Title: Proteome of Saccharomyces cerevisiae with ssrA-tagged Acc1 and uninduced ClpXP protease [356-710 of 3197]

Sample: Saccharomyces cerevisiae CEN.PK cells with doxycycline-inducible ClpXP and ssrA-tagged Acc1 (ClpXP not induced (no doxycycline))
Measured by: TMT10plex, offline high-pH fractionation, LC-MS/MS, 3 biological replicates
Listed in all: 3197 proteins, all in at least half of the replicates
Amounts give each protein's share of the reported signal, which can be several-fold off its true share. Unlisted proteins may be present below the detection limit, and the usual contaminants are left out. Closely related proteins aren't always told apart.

gene	protein	amount (ppm)
BMH1	Protein BMH1	630
NOP12	Nucleolar protein 12	630
PRE8	Proteasome subunit alpha type-2	630
PRS1	Ribose-phosphate pyrophosphokinase 1	630
SIS1	Protein SIS1	630
SAC6	Fimbrin	630
THO1	Protein THO1	630
MIS1	C-1-tetrahydrofolate synthase, mitochondrial	630
DBP9	ATP-dependent RNA helicase DBP9	620
SEC61	Protein transport protein SEC61	620
CRM1	Exportin-1	620
MRT4	Ribosome assembly factor MRT4	620
RPA43	DNA-directed RNA polymerase I subunit RPA43	620
BAT1	Branched-chain-amino-acid aminotransferase, mitochondrial	620
PAN1	Actin cytoskeleton-regulatory complex protein PAN1	610
PIL1	Sphingolipid long chain base-responsive protein PIL1	610
ADE8	Phosphoribosylglycinamide formyltransferase	610
UBA1	Ubiquitin-activating enzyme E1 1	610
RPL43A	Large ribosomal subunit protein eL43A	610
ARG7	Arginine biosynthesis bifunctional protein ArgJ, mitochondrial	610
RCL1	rRNA processing protein RCL1	610
UTP4	U3 small nucleolar RNA-associated protein 4	610
POB3	FACT complex subunit POB3	610
SRP72	Signal recognition particle subunit SRP72	610
RPS14A	Small ribosomal subunit protein uS11A	600
URA7	CTP synthase 1	600
PMR1	Calcium-transporting ATPase 1	600
RRP12	Ribosomal RNA-processing protein 12	600
CYC1	Cytochrome c isoform 1	590
RPL26B	Large ribosomal subunit protein uL24B	590
MAK5	ATP-dependent RNA helicase MAK5	590
ELP2	Elongator complex protein 2	590
UTP6	U3 small nucleolar RNA-associated protein 6	590
ADH3	Alcohol dehydrogenase 3, mitochondrial	590
GFA1	Glutamine--fructose-6-phosphate aminotransferase [isomerizing]	590
RDI1	Rho GDP-dissociation inhibitor	590
APL3	AP-2 complex subunit alpha	590
LYS20	Homocitrate synthase, cytosolic isozyme	580
RPL24B	Large ribosomal subunit protein eL24B	580
PUS1	tRNA pseudouridine synthase 1	580
PAT1	Deadenylation-dependent mRNA-decapping factor PAT1	580
CAJ1	Protein CAJ1	580
RPA49	DNA-directed RNA polymerase I subunit RPA49	580
CKA2	Casein kinase II subunit alpha'	580
MON2	Protein MON2	580
YBT1	ATP-dependent bile acid permease	570
CCT2	T-complex protein 1 subunit beta	570
NCL1	Multisite-specific tRNA:(cytosine-C(5))-methyltransferase	570
OLE1	Acyl-CoA desaturase 1	560
SRM1	Guanine nucleotide exchange factor SRM1	560
ARC1	tRNA-aminoacylation cofactor ARC1	560
CKA1	Casein kinase II subunit alpha	560
ATP20	ATP synthase subunit g, mitochondrial	560
UTP22	U3 small nucleolar RNA-associated protein 22	560
SEC24	Protein transport protein SEC24	560
GVP36	Protein GVP36	560
ERG6	Sterol 24-C-methyltransferase ERG6	550
MNN2	Alpha-1,2-mannosyltransferase MNN2	550
MLP2	Protein MLP2	550
CCT5	T-complex protein 1 subunit epsilon	550
NAM9	Small ribosomal subunit protein uS4m	550
DBP2	ATP-dependent RNA helicase DBP2	550
STR3	Cystathionine beta-lyase	550
ERG9	Squalene synthase ERG9	540
ISW1	ISWI chromatin-remodeling complex ATPase ISW1	540
SBH2	Protein transport protein SBH2	540
DBP10	ATP-dependent RNA helicase DBP10	540
PRO2	Gamma-glutamyl phosphate reductase	540
MRP51	Small ribosomal subunit protein bS1m	540
SEC7	ADP-ribosylation factor guanine nucleotide-exchange factor SEC7	540
PUF6	Pumilio homology domain family member 6	530
RTT10	tRNA (34-2'-O)-methyltransferase regulator RTT10	530
PCT1	Choline-phosphate cytidylyltransferase	530
DED81	Asparagine--tRNA ligase, cytoplasmic	530
FPR3	Peptidyl-prolyl cis-trans isomerase	530
EBP2	rRNA-processing protein EBP2	530
DTD1	D-aminoacyl-tRNA deacylase	530
ADE57	Bifunctional purine biosynthetic protein ADE5,7	530
HXK1	Hexokinase-1	520
SMC3	Structural maintenance of chromosomes protein 3	520
MAP1	Methionine aminopeptidase 1	520
STH1	Nuclear protein STH1/NPS1	520
MKT1	Post-transcriptional regulator MKT1	520
RPN3	26S proteasome regulatory subunit RPN3	520
MPP10	U3 small nucleolar RNA-associated protein MPP10	520
GCD7	Translation initiation factor eIF2B subunit beta	520
RNR1	Ribonucleoside-diphosphate reductase large chain 1	510
BCP1	Protein BCP1	510
PAN6	Pantoate--beta-alanine ligase	510
NUG1	Nuclear GTP-binding protein NUG1	510
SEY1	Protein SEY1	510
YLR179C	Uncharacterized protein YLR179C	510
HRI1	Protein HRI1	510
GIN4	Serine/threonine-protein kinase GIN4	510
URA4	Dihydroorotase	510
VPS5	Vacuolar protein sorting-associated protein 5	500
CPS1	Carboxypeptidase S	500
HTB2	Histone H2B.2	500
AAC3	ADP,ATP carrier protein 3	500
SLA2	Protein SLA2	500
YOP1	Protein YOP1	500
MRPL24	Large ribosomal subunit protein bL28m	500
BMS1	Ribosome biogenesis protein BMS1	500
STO1	Nuclear cap-binding protein complex subunit 1	490
GCV1	Aminomethyltransferase, mitochondrial	490
RRP8	25S rRNA (adenine(645)-N(1))-methyltransferase	490
CLU1	Clustered mitochondria protein 1	490
HSP82	ATP-dependent molecular chaperone HSP82	490
PUS7	Multisubstrate pseudouridine synthase 7	490
ENO1	Enolase 1	490
HEM13	Oxygen-dependent coproporphyrinogen-III oxidase	490
TDH2	Glyceraldehyde-3-phosphate dehydrogenase 2	490
ERG3	Delta(7)-sterol 5(6)-desaturase ERG3	490
FCF2	rRNA-processing protein FCF2	490
CBP6	Cytochrome B pre-mRNA-processing protein 6	480
LCB4	Sphingoid long chain base kinase 4	480
YGR266W	Uncharacterized protein YGR266W	480
ATP17	ATP synthase subunit f, mitochondrial	480
GUA1	GMP synthase [glutamine-hydrolyzing]	480
PSA1	Mannose-1-phosphate guanyltransferase	480
GCD10	tRNA (adenine(58)-N(1))-methyltransferase non-catalytic subunit TRM6	480
ALB1	Ribosome biogenesis protein ALB1	480
SLC1	1-acyl-sn-glycerol-3-phosphate acyltransferase	480
ECM16	Probable ATP-dependent RNA helicase DHR1	470
RFA1	Replication factor A protein 1	470
SUC2	Invertase 2	470
SGD1	Suppressor of glycerol defect protein 1	470
ATP4	ATP synthase subunit 4, mitochondrial	470
TRP2	Anthranilate synthase component 1	470
CHD1	Chromo domain-containing protein 1	470
AHA1	Hsp90 co-chaperone AHA1	470
REB1	DNA-binding protein REB1	470
NUM1	Nuclear migration protein NUM1	470
RPC82	DNA-directed RNA polymerase III subunit RPC3	470
TRM3	tRNA (guanosine(18)-2'-O)-methyltransferase	470
RQC2	Ribosome quality control complex subunit 2	460
HIS7	Imidazole glycerol phosphate synthase hisHF	460
CPR7	Peptidyl-prolyl cis-trans isomerase CYP7	460
CNS1	Hsp70/Hsp90 co-chaperone CNS1	460
YCP4	Flavoprotein-like protein YCP4	460
ROK1	ATP-dependent RNA helicase ROK1	460
ISD11	Protein ISD11	460
RLP7	Ribosome biogenesis protein RLP7	460
NMD3	60S ribosomal export protein NMD3	460
RFC2	Replication factor C subunit 2	460
CYS3	Cystathionine gamma-lyase	450
GDI1	Rab GDP-dissociation inhibitor	450
RRP3	ATP-dependent rRNA helicase RRP3	450
HXT4	Low-affinity glucose transporter HXT4	450
RPF2	Ribosome biogenesis protein RPF2	450
HHT1	Histone H3	450
MRPL10	Large ribosomal subunit protein uL15m	450
PCM1	Phosphoacetylglucosamine mutase	450
NMA111	Pro-apoptotic serine protease NMA111	450
LAT1	Dihydrolipoyllysine-residue acetyltransferase component of pyruvate dehydrogenase complex, mitochondrial	450
GET1	Golgi to ER traffic protein 1	450
NOP7	Pescadillo homolog	450
MNN10	Probable alpha-1,6-mannosyltransferase MNN10	440
LSM12	Protein LSM12	440
BFR2	Protein BFR2	440
MAK21	Ribosome biogenesis protein MAK21	440
TRL1	tRNA ligase	440
MET18	DNA repair/transcription protein MET18/MMS19	440
RPN6	26S proteasome regulatory subunit RPN6	440
TOP2	DNA topoisomerase 2	440
APL2	AP-1 complex subunit beta-1	430
NHP6A	Non-histone chromosomal protein 6A	430
PET10	Protein PET10	430
HSP26	Heat shock protein 26	430
RPL29	Large ribosomal subunit protein eL29	430
TUF1	Elongation factor Tu, mitochondrial	430
DEF1	RNA polymerase II degradation factor 1	430
NAB2	Nuclear polyadenylated RNA-binding protein NAB2	430
INH1	F(1)-ATPase inhibitor IF(1), mitochondrial	430
ARF1	ADP-ribosylation factor 1	430
NPA3	GPN-loop GTPase 1	430
HMG1	3-hydroxy-3-methylglutaryl-coenzyme A reductase 1	430
YKR018C	IML2-like protein YKR018C	430
FRD1	Fumarate reductase 1	430
ADO1	Adenosine kinase	430
PWP2	Periodic tryptophan protein 2	430
MSH2	DNA mismatch repair protein MSH2	420
BDF1	Bromodomain-containing factor 1	420
GSF2	Glucose-signaling factor 2	420
PBR1	Uncharacterized oxidoreductase YNL181W	420
ADH6	NADP-dependent alcohol dehydrogenase 6	420
DBP7	ATP-dependent RNA helicase DBP7	420
FAA4	Long-chain-fatty-acid--CoA ligase 4	420
YHB1	Flavohemoprotein	420
KRE2	Glycolipid 2-alpha-mannosyltransferase	420
EFG1	rRNA-processing protein EFG1	420
ALG5	Dolichyl-phosphate beta-glucosyltransferase	420
SGT2	Small glutamine-rich tetratricopeptide repeat-containing protein 2	420
NHP2	H/ACA ribonucleoprotein complex subunit NHP2	420
ECM29	Proteasome component ECM29	420
ERB1	Ribosome biogenesis protein ERB1	420
COY1	Protein CASP	420
THO2	THO complex subunit 2	410
NPL3	Serine/arginine (SR)-type shuttling mRNA binding protein NPL3	410
ASF1	Histone chaperone ASF1	410
RFC3	Replication factor C subunit 3	410
EMC2	ER membrane protein complex subunit 2	410
ASN1	Asparagine synthetase [glutamine-hydrolyzing] 1	410
MNP1	Large ribosomal subunit protein bL12m	410
VMA2	V-type proton ATPase subunit B	410
TPA1	Prolyl 3,4-dihydroxylase TPA1	410
TFG2	Transcription initiation factor IIF subunit beta	410
MES1	Methionine--tRNA ligase, cytoplasmic	410
DJP1	DnaJ-like protein 1	410
TAN1	tRNA acetyltransferase TAN1	410
YME2	Mitochondrial escape protein 2	410
PRE7	Proteasome subunit beta type-6	410
HHO1	Histone H1	400
CMS1	Protein CMS1	400
MSN5	Protein MSN5	400
HIS6	1-(5-phosphoribosyl)-5-[(5-phosphoribosylamino)methylideneamino] imidazole-4-carboxamide isomerase	400
VTC2	Vacuolar transporter chaperone complex subunit 2	400
SDO1	Ribosome maturation protein SDO1	400
AMD1	AMP deaminase	400
SEC53	Phosphomannomutase	400
EMW1	Essential for maintenance of the cell wall protein 1	400
LYS4	Homoaconitase, mitochondrial	400
SPN1	Transcription factor SPN1	400
TRM82	tRNA (guanine-N(7)-)-methyltransferase non-catalytic subunit TRM82	400
YDR248C	Probable gluconokinase	400
RSM7	Small ribosomal subunit protein uS7m	390
MDM38	Mitochondrial distribution and morphology protein 38	390
IFA38	Very-long-chain 3-oxoacyl-CoA reductase	390
ARE2	Sterol O-acyltransferase 2	390
CDC48	Cell division control protein 48	390
IDH1	Isocitrate dehydrogenase [NAD] subunit 1, mitochondrial	390
ALO1	D-arabinono-1,4-lactone oxidase	390
SEN1	Helicase SEN1	390
RPN8	26S proteasome regulatory subunit RPN8	390
RKI1	Ribose-5-phosphate isomerase	390
GAR1	H/ACA ribonucleoprotein complex subunit GAR1	390
OM45	Mitochondrial outer membrane protein OM45	390
IKI3	Elongator complex protein 1	380
ESS1	Peptidyl-prolyl cis-trans isomerase ESS1	380
UTP25	U3 small nucleolar RNA-associated protein 25	380
CLC1	Clathrin light chain	380
PRE9	Proteasome subunit alpha type-3	380
VSB1	Vacuolar basic amino acid transporter VSB1	380
RPT1	26S proteasome regulatory subunit 7 homolog	380
ECM1	Shuttling pre-60S factor ECM1	380
BDH1	(R,R)-butanediol dehydrogenase	380
ERG1	Squalene epoxidase ERG1	380
FAA3	Long-chain-fatty-acid--CoA ligase 3	380
BRE1	E3 ubiquitin-protein ligase BRE1	380
TAF14	Transcription initiation factor TFIID subunit 14	380
NAN1	NET1-associated nuclear protein 1	380
PDS5	Sister chromatid cohesion protein PDS5	370
SOF1	Protein SOF1	370
ILV2	Acetolactate synthase catalytic subunit, mitochondrial	370
MMF1	Protein MMF1, mitochondrial	370
YLR225C	Uncharacterized SVF1-like protein YLR225C	370
LYS21	Homocitrate synthase, mitochondrial	370
PEX25	Peroxisomal membrane protein PEX25	370
PET123	Small ribosomal subunit protein mS26	370
CCT6	T-complex protein 1 subunit zeta	370
ABP1	Actin-binding protein	370
RSM23	Small ribosomal subunit protein mS29	370
RIM2	Mitochondrial pyrimidine nucleotide transporter RIM2	370
PMC1	Calcium-transporting ATPase 2	370
RVS161	Reduced viability upon starvation protein 161	370
PMT1	Dolichyl-phosphate-mannose--protein mannosyltransferase 1	370
DNM1	Dynamin-related protein DNM1	370
DIM1	Dimethyladenosine transferase	370
APE3	Aminopeptidase Y	370
PDR5	Pleiotropic ABC efflux transporter of multiple drugs	370
NMD2	Nonsense-mediated mRNA decay protein 2	370
FSF1	Sideroflexin FSF1	360
YHR020W	Putative proline--tRNA ligase YHR020W	360
TIF11	Eukaryotic translation initiation factor 1A	360
SEC65	Signal recognition particle subunit SEC65	360
NUP133	Nucleoporin NUP133	360
TCB1	Tricalbin-1	360
NPC2	Phosphatidylglycerol/phosphatidylinositol transfer protein	360
OAC1	Mitochondrial oxaloacetate transport protein	360
NDC1	Nucleoporin NDC1	360
EFB1	Elongation factor 1-beta	360
CET1	mRNA-capping enzyme subunit beta	360
NHP6B	Non-histone chromosomal protein 6B	360
SFA1	S-(hydroxymethyl)glutathione dehydrogenase	360
OXP1	5-oxoprolinase	360
ZPR1	Zinc finger chaperone ZPR1	360
SDH5	Succinate dehydrogenase assembly factor 2, mitochondrial	360
PIS1	CDP-diacylglycerol--inositol 3-phosphatidyltransferase	350
VID27	Vacuolar import and degradation protein 27	350
ECM14	Inactive metallocarboxypeptidase ECM14	350
TIM21	Mitochondrial import inner membrane translocase subunit TIM21	350
APL4	AP-1 complex subunit gamma-1	350
MNN1	Alpha-1,3-mannosyltransferase MNN1	350
ERG26	Sterol-4-alpha-carboxylate 3-dehydrogenase ERG26, decarboxylating	350
RVB2	RuvB-like protein 2	350
FLC2	Flavin carrier protein 2	350
PGA3	Plasma membrane-associated coenzyme Q6 reductase PGA3	350
GET3	ATPase GET3	350
YGR130C	Uncharacterized protein YGR130C	350
SNF1	Carbon catabolite-derepressing protein kinase	350
YOL098C	Uncharacterized protein YOL098C	350
RSC8	Chromatin structure-remodeling complex protein RSC8	350
SRP68	Signal recognition particle subunit SRP68	350
MYO4	Myosin-4	350
ISW2	ISWI chromatin-remodeling complex ATPase ISW2	350
GPA1	Guanine nucleotide-binding protein alpha-1 subunit	350
YNL040W	Putative alanyl-tRNA editing protein alaX	350
CIT1	Citrate synthase, mitochondrial	340
NET1	Nucleolar protein NET1	340
RVB1	RuvB-like protein 1	340
UTP21	U3 small nucleolar RNA-associated protein 21	340
HCA4	ATP-dependent RNA helicase HCA4	340
SMC1	Structural maintenance of chromosomes protein 1	340
PRE4	Proteasome subunit beta type-7	340
PRB1	Cerevisin	340
SNQ2	Protein SNQ2	340
ELO3	Fatty acid elongase 3	340
MDJ1	DnaJ homolog 1, mitochondrial	340
IMP3	U3 small nucleolar ribonucleoprotein protein IMP3	340
AIM29	Altered inheritance rate of mitochondria protein 29	340
GPT2	Glycerol-3-phosphate O-acyltransferase 2	340
BLM10	Proteasome activator BLM10	340
PRE3	Proteasome subunit beta type-1	340
URB2	Nucleolar pre-ribosomal-associated protein 2	340
TMA20	Translation machinery-associated protein 20	340
YNK1	Nucleoside diphosphate kinase	340
ENP2	Ribosome biogenesis protein ENP2	340
ATG27	Autophagy-related protein 27	340
RET1	DNA-directed RNA polymerase III subunit RPC2	340
URA1	Dihydroorotate dehydrogenase (fumarate)	340
DHR2	Probable ATP-dependent RNA helicase DHR2	330
RSA4	Ribosome assembly protein 4	330
SFH5	Phosphatidylinositol transfer protein SFH5	330
GRE3	NADPH-dependent aldose reductase GRE3	330
TOM70	Mitochondrial import receptor subunit TOM70	330
SRP54	Signal recognition particle subunit SRP54	330
LAA1	AP-1 accessory protein LAA1	330
CBR1	NADH-cytochrome b5 reductase 1	330
DOP1	Protein DOP1	330
CPR3	Peptidyl-prolyl cis-trans isomerase C, mitochondrial	330
MGE1	GrpE protein homolog, mitochondrial	330
NUP192	Nucleoporin NUP192	330
CIS3	Cell wall mannoprotein CIS3	330
NOP2	25S rRNA (cytosine(2870)-C(5))-methyltransferase	330
VPS24	Vacuolar protein-sorting-associated protein 24	320
KAP123	Importin subunit beta-4	320
PAM16	Mitochondrial import inner membrane translocase subunit TIM16	320
VPS17	Vacuolar protein sorting-associated protein 17	320
CAF16	CCR4-associated factor 16	320
CUE5	Ubiquitin-binding protein CUE5	320
ARO8	Aromatic/aminoadipate aminotransferase 1	320
LSG1	Large subunit GTPase 1	320
ATP3	ATP synthase subunit gamma, mitochondrial	320
BUD20	Bud site selection protein 20	320
ATP7	ATP synthase subunit d, mitochondrial	320